# Rhodotorula toruloides RHTO_03121 (Cell division control protein Cdc10) [M7XYL6]

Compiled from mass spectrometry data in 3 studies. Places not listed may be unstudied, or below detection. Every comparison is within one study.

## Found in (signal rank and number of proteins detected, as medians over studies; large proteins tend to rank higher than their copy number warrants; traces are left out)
• cultured cells; rank 430 of 2800 (3 studies, 340 to 600)

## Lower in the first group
• Rhodotorula toruloides cells grown on xylose in batch bioreactors; 120 h stationary phase vs 48 h exponential phase: 1.6-fold (n=3)
• Rhodotorula toruloides cells grown on xylose in batch bioreactors; 168 h late stationary phase vs 48 h exponential phase: 1.7-fold (n=3)